## KMT2A – Histone-lysine N-methyltransferase, Chlorocebus sabaeus

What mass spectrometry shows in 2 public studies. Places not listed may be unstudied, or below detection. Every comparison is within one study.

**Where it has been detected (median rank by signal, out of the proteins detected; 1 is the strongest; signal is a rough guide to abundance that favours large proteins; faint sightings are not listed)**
* COS-7 cells | no. 3600 of 7900 (1 study)
* Vero E6 cells | no. 3900 of 6100 (1 study)
* Vero E6 cells (Chlorocebus sabaeus with Severe acute respiratory syndrome coronavirus 2) | no. 4100 of 6100 (1 study)